Title: Chaetomium thermophilum CTHT_0061330 (Nucleosome assembly protein) [G0SFA2]

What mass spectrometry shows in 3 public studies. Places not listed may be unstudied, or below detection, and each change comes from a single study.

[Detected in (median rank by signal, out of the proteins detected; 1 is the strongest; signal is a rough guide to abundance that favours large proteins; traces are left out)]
* cultured cells  #330 of 5000 (1 study)
* mycelium  #2000 of 3700 (1 study)

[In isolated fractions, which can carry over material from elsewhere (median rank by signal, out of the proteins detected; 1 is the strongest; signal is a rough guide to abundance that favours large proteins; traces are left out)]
* cultured cells, high-molecular-weight SEC fractions  #490 of 3000 (1 study)